Pseudomonas aeruginosa PA5183 (Glycine zipper domain-containing protein)

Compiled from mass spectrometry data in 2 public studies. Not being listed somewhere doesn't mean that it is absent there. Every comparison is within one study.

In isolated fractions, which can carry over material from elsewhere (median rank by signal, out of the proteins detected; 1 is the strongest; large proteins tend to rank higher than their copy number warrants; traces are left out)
cultured cells, extracellular vesicles — #340 of 1800 (1 study)

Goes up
Pseudomonas aeruginosa clinical isolate LESB58 grown in cation-adjusted Mueller-Hinton broth; carbenicillin (4 h) vs untreated 4 h control: 3.1× (n=4)
Pseudomonas aeruginosa clinical isolate LESB58 grown in cation-adjusted Mueller-Hinton broth; piperacillin (4 h) vs untreated 4 h control: 2.4× (n=4)